== 5572090 – 40S ribosomal protein S7 in Aedes aegypti [Q0IEM1] ==

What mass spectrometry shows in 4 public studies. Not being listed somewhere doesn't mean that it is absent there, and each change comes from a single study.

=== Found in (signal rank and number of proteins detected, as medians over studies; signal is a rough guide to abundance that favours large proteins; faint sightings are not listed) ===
- midgut	rank 58 of 2900 (1 study)
- Aag-2 cells	rank 98 of 1400 (1 study)
- adult female	rank 73 of 450 (1 study)
- larva	rank 100 of 860 (1 study)
- Aag-2 cells (Aedes aegypti with Chikungunya virus)	rank 130 of 1300 (1 study)
- embryo (Aedes aegypti with Wolbachia pipientis)	rank 260 of 1000 (1 study)
- testis (Aedes aegypti with Wolbachia pipientis)	rank 620 of 2400 (1 study)